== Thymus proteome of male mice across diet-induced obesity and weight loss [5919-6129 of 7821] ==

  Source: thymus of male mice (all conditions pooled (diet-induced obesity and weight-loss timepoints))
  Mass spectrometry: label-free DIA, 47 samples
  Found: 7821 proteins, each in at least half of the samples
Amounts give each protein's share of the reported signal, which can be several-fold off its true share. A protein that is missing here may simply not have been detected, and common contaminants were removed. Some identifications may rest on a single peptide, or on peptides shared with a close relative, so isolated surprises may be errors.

  Atad5 ATPase family AAA domain-containing protein 5 [Q4QY64]; 7.5 ppm
  Ldhd Probable D-lactate dehydrogenase, mitochondrial [Q7TNG8]; 7.5 ppm
  Mapre2 Microtubule-associated protein RP/EB family member 2 [Q8R001]; 7.5 ppm
  Fam91a1 Protein FAM91A1 [Q3UVG3]; 7.5 ppm
  Ino80c INO80 complex subunit C [Q8BHA0]; 7.5 ppm
  Mrtfa Myocardin-related transcription factor A [Q8K4J6]; 7.5 ppm
  Zdhhc13 Palmitoyltransferase ZDHHC13 [Q9CWU2]; 7.5 ppm
  Cntrob Centrobin [Q8CB62]; 7.5 ppm
  Pcmtd2 Protein-L-isoaspartate O-methyltransferase domain-containing protein 2 [Q8BHD8]; 7.5 ppm, detected in 46 of 47
  Pik3ip1 Phosphoinositide-3-kinase-interacting protein 1 [Q7TMJ8]; 7.5 ppm
  Tent2 Poly(A) RNA polymerase GLD2 [Q91YI6]; 7.5 ppm, detected in 45 of 47
  Samd4b Protein Smaug homolog 2 [Q80XS6]; 7.5 ppm
  Llgl2 LLGL scribble cell polarity complex component 2 [Q3TJ91]; 7.5 ppm
  Nbn Nibrin [Q9R207]; 7.5 ppm
  Auts2 Autism susceptibility gene 2 protein homolog [A0A087WPF7]; 7.5 ppm
  Ubr1 E3 ubiquitin-protein ligase UBR1 [O70481]; 7.5 ppm
  Adap2 Arf-GAP with dual PH domain-containing protein 2 [Q8R2V5]; 7.5 ppm
  Sharpin Sharpin [Q91WA6]; 7.5 ppm
  Zmynd11 Zinc finger MYND domain-containing protein 11 [Q8R5C8]; 7.5 ppm
  Tbce Tubulin-specific chaperone E [Q8CIV8]; 7.5 ppm
  Mvd Diphosphomevalonate decarboxylase [Q99JF5]; 7.5 ppm
  Hlcs Biotin--protein ligase [Q920N2]; 7.5 ppm
  Plcb3 1-phosphatidylinositol 4,5-bisphosphate phosphodiesterase beta-3 [P51432]; 7.5 ppm
  Stxbp4 Syntaxin-binding protein 4 [Q9WV89]; 7.5 ppm, detected in 29 of 47
  Myh1 Myosin-1 [Q5SX40]; 7.5 ppm
  Gba2 Non-lysosomal glucosylceramidase [Q69ZF3]; 7.4 ppm
  Phospho1 Phosphoethanolamine/phosphocholine phosphatase [Q8R2H9]; 7.4 ppm, detected in 46 of 47
  Fn3k Fructosamine-3-kinase [Q9ER35]; 7.4 ppm, detected in 37 of 47
  Taok2 Serine/threonine-protein kinase TAO2 [Q6ZQ29]; 7.4 ppm
  Gemin7 Gem-associated protein 7 [Q9CWY4]; 7.4 ppm, detected in 37 of 47
  Ubac1 Ubiquitin-associated domain-containing protein 1 [Q8VDI7]; 7.4 ppm
  Tpsb2 Tryptase beta-2 [P21845]; 7.4 ppm
  Katna1 Katanin p60 ATPase-containing subunit A1 [Q9WV86]; 7.4 ppm
  Chmp7 Charged multivesicular body protein 7 [Q8R1T1]; 7.4 ppm
  Serpina6 Corticosteroid-binding globulin [Q06770]; 7.4 ppm
  Rnft1 E3 ubiquitin-protein ligase RNFT1 [Q9DCN7]; 7.4 ppm
  Hif1an Hypoxia-inducible factor 1-alpha inhibitor [Q8BLR9]; 7.4 ppm
  Ccdc8 Coiled-coil domain-containing protein 8 homolog [D3YZV8]; 7.4 ppm, detected in 45 of 47
  Fam20b Glycosaminoglycan xylosylkinase [Q8VCS3]; 7.4 ppm
  Sipa1l1 Signal-induced proliferation-associated 1-like protein 1 [Q8C0T5]; 7.4 ppm
  Atr Serine/threonine-protein kinase ATR [Q9JKK8]; 7.4 ppm
  Mapk1ip1l MAPK-interacting and spindle-stabilizing protein-like [Q8BH93]; 7.4 ppm, detected in 43 of 47
  Sytl1 Synaptotagmin-like protein 1 [Q99N80]; 7.4 ppm
  Txndc15 Thioredoxin domain-containing protein 15 [Q6P6J9]; 7.4 ppm
  Dohh Deoxyhypusine hydroxylase [Q99LN9]; 7.4 ppm
  Slc25a15 Mitochondrial ornithine transporter 1 [Q9WVD5]; 7.3 ppm
  Fgf1 Fibroblast growth factor 1 [P61148]; 7.3 ppm
  Kdm2b Lysine-specific demethylase 2B [Q6P1G2]; 7.3 ppm
  Sphk1 Sphingosine kinase 1 [Q8CI15]; 7.3 ppm
  Ptpmt1 Phosphatidylglycerophosphatase and protein-tyrosine phosphatase 1 [Q66GT5]; 7.3 ppm
  Hycc1 Hyccin [Q6P9N1]; 7.3 ppm
  Scyl3 Protein-associating with the carboxyl-terminal domain of ezrin [Q9DBQ7]; 7.3 ppm
  Ldlrap1 Low density lipoprotein receptor adapter protein 1 [Q8C142]; 7.3 ppm
  Tmc8 Transmembrane channel-like protein 8 [Q7TN58]; 7.3 ppm
  Papss2 Bifunctional 3'-phosphoadenosine 5'-phosphosulfate synthase 2 [O88428]; 7.3 ppm
  Fbxo28 F-box only protein 28 [Q8BIG4]; 7.3 ppm
  Cox15 Heme A synthase COX15 [Q8BJ03]; 7.3 ppm
  Supt20h Transcription factor SPT20 homolog [Q7TT00]; 7.3 ppm
  Itgb1bp1 Integrin beta-1-binding protein 1 [O35671]; 7.3 ppm
  Rwdd2b RWD domain-containing protein 2B [Q99M03]; 7.3 ppm
  Msantd2 Myb/SANT-like DNA-binding domain-containing protein 2 [Q6NZR2]; 7.3 ppm, detected in 40 of 47
  Gcc1 GRIP and coiled-coil domain-containing protein 1 [Q9D4H2]; 7.3 ppm
  Rft1 Man(5)GlcNAc(2)-PP-dolichol translocation protein RFT1 [Q8C3B8]; 7.3 ppm
  Best1 Bestrophin-1 [O88870]; 7.3 ppm, detected in 38 of 47
  Ube2l6 Ubiquitin/ISG15-conjugating enzyme E2 L6 [Q9QZU9]; 7.3 ppm
  Arhgap26 Rho GTPase-activating protein 26 [Q6ZQ82]; 7.3 ppm
  Zzef1 Zinc finger ZZ-type and EF-hand domain-containing protein 1 [Q5SSH7]; 7.3 ppm
  Sec22a Vesicle-trafficking protein SEC22a [Q8BH47]; 7.3 ppm
  Spout1 28S rRNA (uridine-N(3))-methyltransferase [Q3UHX9]; 7.3 ppm
  Cic Protein capicua homolog [Q924A2]; 7.3 ppm
  Dip2a Disco-interacting protein 2 homolog A [Q8BWT5]; 7.3 ppm, detected in 46 of 47
  Rusf1 RUS family member 1 [Q91W34]; 7.3 ppm
  Fam169b Protein FAM169B [Q8CHT6]; 7.2 ppm
  Dnajc21 DnaJ homolog subfamily C member 21 [E9Q8D0]; 7.2 ppm
  Tfpt TCF3 fusion partner homolog [Q3U1J1]; 7.2 ppm
  Ing5 Inhibitor of growth protein 5 [Q9D8Y8]; 7.2 ppm, detected in 44 of 47
  Upp1 Uridine phosphorylase 1 [P52624]; 7.2 ppm
  Aox1 Aldehyde oxidase 1 [O54754]; 7.2 ppm
  Med13 Mediator of RNA polymerase II transcription subunit 13 [Q5SWW4]; 7.2 ppm
  Eps8l2 Epidermal growth factor receptor kinase substrate 8-like protein 2 [Q99K30]; 7.2 ppm
  Chmp6 Charged multivesicular body protein 6 [P0C0A3]; 7.2 ppm
  Eloa Elongin-A [Q8CB77]; 7.2 ppm
  Sec14l2 SEC14-like protein 2 [Q99J08]; 7.2 ppm, detected in 44 of 47
  Kif3a Kinesin-like protein KIF3A [P28741]; 7.2 ppm
  Tpmt Thiopurine S-methyltransferase [O55060]; 7.2 ppm
  Zfyve21 Zinc finger FYVE domain-containing protein 21 [Q8VCM3]; 7.2 ppm, detected in 45 of 47
  Nsl1 Kinetochore-associated protein NSL1 homolog [Q8K305]; 7.2 ppm
  Cd209b CD209 antigen-like protein B [Q8CJ91]; 7.2 ppm, detected in 33 of 47
  Slc1a4 Neutral amino acid transporter A [O35874]; 7.2 ppm
  Ctu1 Cytoplasmic tRNA 2-thiolation protein 1 [Q99J10]; 7.2 ppm
  Plin2 Perilipin-2 [P43883]; 7.2 ppm
  Alkbh3 Alpha-ketoglutarate-dependent dioxygenase alkB homolog 3 [Q8K1E6]; 7.2 ppm
  Vps13b Intermembrane lipid transfer protein VPS13B [Q80TY5]; 7.2 ppm, detected in 46 of 47
  Galnt12 Polypeptide N-acetylgalactosaminyltransferase 12 [Q8BGT9]; 7.2 ppm
  Tmco6 Transmembrane and coiled-coil domain-containing protein 6 [Q8BQX5]; 7.2 ppm, detected in 45 of 47
  Agpat4 1-acyl-sn-glycerol-3-phosphate acyltransferase delta [Q8K4X7]; 7.2 ppm
  Wdr45b WD repeat domain phosphoinositide-interacting protein 3 [Q9CR39]; 7.2 ppm
  Themis2 Protein THEMIS2 [Q91YX0]; 7.2 ppm
  Hivep2 Transcription factor HIVEP2 [Q3UHF7]; 7.2 ppm
  Med9 Mediator of RNA polymerase II transcription subunit 9 [Q8VCS6]; 7.1 ppm
  Trmt11 tRNA (guanine(10)-N(2))-methyltransferase TRMT11 [Q9CWH5]; 7.1 ppm
  Mospd1 Motile sperm domain-containing protein 1 [Q8VEL0]; 7.1 ppm, detected in 46 of 47
  Cdcp1 CUB domain-containing protein 1 [Q5U462]; 7.1 ppm
  Ampd3 AMP deaminase 3 [O08739]; 7.1 ppm
  Pklr Pyruvate kinase PKLR [P53657]; 7.1 ppm, detected in 39 of 47
  Ythdc2 3'-5' RNA helicase YTHDC2 [B2RR83]; 7.1 ppm
  Lsm10 U7 snRNA-associated Sm-like protein LSm10 [Q8QZX5]; 7.1 ppm
  Irf6 Interferon regulatory factor 6 [P97431]; 7.1 ppm
  Gemin2 Gem-associated protein 2 [Q9CQQ4]; 7.1 ppm
  Pnpla8 Calcium-independent phospholipase A2-gamma [Q8K1N1]; 7.1 ppm
  Foxo1 Forkhead box protein O1 [Q9R1E0]; 7.1 ppm
  Rgs3 Regulator of G-protein signaling 3 [Q9DC04]; 7.1 ppm
  Cln5 Bis(monoacylglycero)phosphate synthase CLN5 [Q3UMW8]; 7.1 ppm
  Tbck TBC domain-containing protein kinase-like protein [Q8BM85]; 7.1 ppm
  Tbxas1 Thromboxane-A synthase [P36423]; 7.1 ppm
  Cdan1 Codanin-1 [Q8CC12]; 7.1 ppm
  Rad9a Cell cycle checkpoint control protein RAD9A [Q9Z0F6]; 7.1 ppm
  Zer1 Protein zer-1 homolog [Q80ZJ6]; 7.1 ppm
  Tcn2 Transcobalamin-2 [O88968]; 7.1 ppm
  Ccdc167 Coiled-coil domain-containing protein 167 [Q9D162]; 7.1 ppm
  Tnrc6b Trinucleotide repeat-containing gene 6B protein [Q8BKI2]; 7.1 ppm
  DSCC1 Sister chromatid cohesion protein DCC1 [Q14AI0]; 7.1 ppm
  Aven Cell death regulator Aven [Q9D9K3]; 7.1 ppm
  Dapp1 Dual adapter for phosphotyrosine and 3-phosphotyrosine and 3-phosphoinositide [Q9QXT1]; 7.1 ppm
  Trim27 Zinc finger protein RFP [Q62158]; 7.1 ppm
  Odf2 Outer dense fiber protein 2 [A3KGV1]; 7.1 ppm
  Pdrg1 p53 and DNA damage-regulated protein 1 [P59048]; 7.1 ppm
  Pop5 Ribonuclease P/MRP protein subunit POP5 [Q9DB28]; 7 ppm
  Uri1 Unconventional prefoldin RPB5 interactor [Q3TLD5]; 7 ppm
  Zdhhc5 Palmitoyltransferase ZDHHC5 [Q8VDZ4]; 7 ppm
  Kif1a Kinesin-like protein KIF1A [P33173]; 7 ppm, detected in 28 of 47
  Trim65 E3 ubiquitin-protein ligase TRIM65 [Q8BFW4]; 7 ppm
  Mapk8 Mitogen-activated protein kinase 8 [Q91Y86]; 7 ppm
  Tet2 Methylcytosine dioxygenase TET2 [Q4JK59]; 7 ppm, detected in 46 of 47
  App Amyloid-beta precursor protein [P12023]; 7 ppm
  Plekhf1 Pleckstrin homology domain-containing family F member 1 [Q3TB82]; 7 ppm
  Pdzd8 PDZ domain-containing protein 8 [B9EJ80]; 7 ppm
  Usp38 Ubiquitin carboxyl-terminal hydrolase 38 [Q8BW70]; 7 ppm
  Haus3 HAUS augmin-like complex subunit 3 [Q8QZX2]; 7 ppm
  Efnb1 Ephrin-B1 [P52795]; 7 ppm, detected in 46 of 47
  Ksr1 Kinase suppressor of Ras 1 [Q61097]; 7 ppm
  Tlr9 Toll-like receptor 9 [Q9EQU3]; 7 ppm
  Erlec1 Endoplasmic reticulum lectin 1 [Q8VEH8]; 7 ppm
  Znf740 Zinc finger protein 740 [Q6NZQ6]; 7 ppm
  Irak3 Interleukin-1 receptor-associated kinase 3 [Q8K4B2]; 7 ppm
  C8b Complement component C8 beta chain [Q8BH35]; 7 ppm, detected in 46 of 47
  Arid4b AT-rich interactive domain-containing protein 4B [A2CG63]; 7 ppm
  Msl3 MSL complex subunit 3 [Q9WVG9]; 7 ppm
  Mief1 Mitochondrial dynamics protein MID51 [Q8BGV8]; 7 ppm
  Cenpq Centromere protein Q [Q9CPQ5]; 7 ppm
  Ubr3 E3 ubiquitin-protein ligase UBR3 [Q5U430]; 7 ppm
  Xirp2 Xin actin-binding repeat-containing protein 2 [Q4U4S6]; 7 ppm
  Cd209d CD209 antigen-like protein D [Q91ZW8]; 7 ppm, detected in 45 of 47
  Cmklr1 Chemerin-like receptor 1 [P97468]; 7 ppm
  Znf598 E3 ubiquitin-protein ligase ZNF598 [Q80YR4]; 7 ppm
  Pole4 DNA polymerase epsilon subunit 4 [Q9CQ36]; 6.9 ppm
  Rbl2 Retinoblastoma-like protein 2 [Q64700]; 6.9 ppm
  Ubl3 Ubiquitin-like protein 3 [Q9Z2M6]; 6.9 ppm
  Atf7 Cyclic AMP-dependent transcription factor ATF-7 [Q8R0S1]; 6.9 ppm
  Sacs Sacsin [Q9JLC8]; 6.9 ppm, detected in 43 of 47
  Ptk2 Focal adhesion kinase 1 [P34152]; 6.9 ppm
  Klf3 Krueppel-like factor 3 [Q60980]; 6.9 ppm
  Abl1 Tyrosine-protein kinase ABL1 [P00520]; 6.9 ppm
  Ndufaf7 Protein arginine methyltransferase NDUFAF7, mitochondrial [Q9CWG8]; 6.9 ppm
  Hdhd3 Haloacid dehalogenase-like hydrolase domain-containing protein 3 [Q9CYW4]; 6.9 ppm
  Mlh1 DNA mismatch repair protein Mlh1 [Q9JK91]; 6.9 ppm
  Stard3nl STARD3 N-terminal-like protein [Q9DCI3]; 6.9 ppm
  Rc3h1 Roquin-1 [Q4VGL6]; 6.9 ppm
  Fars2 Phenylalanine--tRNA ligase, mitochondrial [Q99M01]; 6.9 ppm
  Alg11 GDP-Man:Man(3)GlcNAc(2)-PP-Dol alpha-1,2-mannosyltransferase [Q3TZM9]; 6.9 ppm
  Arvcf Splicing regulator ARVCF [P98203]; 6.9 ppm
  Med31 Mediator of RNA polymerase II transcription subunit 31 [Q9CXU1]; 6.9 ppm
  Gna14 Guanine nucleotide-binding protein subunit alpha-14 [P30677]; 6.9 ppm
  Arl6ip6 ADP-ribosylation factor-like protein 6-interacting protein 6 [Q8BH07]; 6.9 ppm
  Lrrc8a Volume-regulated anion channel subunit LRRC8A [Q80WG5]; 6.9 ppm
  Tespa1 Protein TESPA1 [Q3U132]; 6.9 ppm
  Mtif3 Translation initiation factor IF-3, mitochondrial [Q9CZD5]; 6.9 ppm
  Tcp11l2 T-complex protein 11-like protein 2 [Q8K1H7]; 6.9 ppm
  Prkaa2 5'-AMP-activated protein kinase catalytic subunit alpha-2 [Q8BRK8]; 6.9 ppm
  Ap3s2 AP-3 complex subunit sigma-2 [Q8BSZ2]; 6.9 ppm
  Tinf2 TERF1-interacting nuclear factor 2 [Q9QXG9]; 6.9 ppm
  Golga4 Golgin subfamily A member 4 [Q91VW5]; 6.9 ppm
  Chek2 Serine/threonine-protein kinase Chk2 [Q9Z265]; 6.9 ppm
  Cyp4f3 Cytochrome P450 4F3 [Q99N16]; 6.9 ppm
  Rab11fip1 Rab11 family-interacting protein 1 [Q9D620]; 6.8 ppm
  Pawr PRKC apoptosis WT1 regulator protein [Q925B0]; 6.8 ppm
  Chid1 Chitinase domain-containing protein 1 [Q922Q9]; 6.8 ppm
  Zgpat Zinc finger CCCH-type with G patch domain-containing protein [Q8VDM1]; 6.8 ppm
  Inpp4b Type II inositol 3,4-bisphosphate 4-phosphatase [Q6P1Y8]; 6.8 ppm
  St7 Suppressor of tumorigenicity 7 protein [Q99M96]; 6.8 ppm, detected in 46 of 47
  Khnyn Protein KHNYN [Q80U38]; 6.8 ppm
  Mex3c RNA-binding E3 ubiquitin-protein ligase MEX3C [Q05A36]; 6.8 ppm
  Q8K207 Uncharacterized protein C1orf21 homolog; 6.8 ppm
  Gpat4 Glycerol-3-phosphate acyltransferase 4 [Q8K2C8]; 6.8 ppm
  Nfkbie NF-kappa-B inhibitor epsilon [O54910]; 6.8 ppm
  Elf2 ETS-related transcription factor Elf-2 [Q9JHC9]; 6.8 ppm
  Lcorl Ligand-dependent nuclear receptor corepressor-like protein [Q3U285]; 6.8 ppm
  Vcpkmt Protein N-lysine methyltransferase METTL21D [Q8C436]; 6.8 ppm, detected in 46 of 47
  Obscn Obscurin [A2AAJ9]; 6.8 ppm, detected in 46 of 47
  Ppm1d Protein phosphatase 1D [Q9QZ67]; 6.8 ppm
  Lin9 Protein lin-9 homolog [Q8C735]; 6.8 ppm
  Gpr108 Protein GPR108 [Q91WD0]; 6.8 ppm, detected in 42 of 47
  Trim32 E3 ubiquitin-protein ligase TRIM32 [Q8CH72]; 6.8 ppm
  Zbed3 Zinc finger BED domain-containing protein 3 [Q9D0L1]; 6.8 ppm, detected in 43 of 47
  Il6st Interleukin-6 receptor subunit beta [Q00560]; 6.8 ppm
  Mttp Microsomal triglyceride transfer protein large subunit [O08601]; 6.8 ppm
  Ap4s1 AP-4 complex subunit sigma-1 [Q9WVL1]; 6.8 ppm
  Alox5 Polyunsaturated fatty acid 5-lipoxygenase [P48999]; 6.8 ppm
  Ap5m1 AP-5 complex subunit mu-1 [Q8BJ63]; 6.8 ppm
  Rnf220 E3 ubiquitin-protein ligase Rnf220 [Q6PDX6]; 6.8 ppm
  Ankib1 Ankyrin repeat and IBR domain-containing protein 1 [Q6ZPS6]; 6.8 ppm, detected in 46 of 47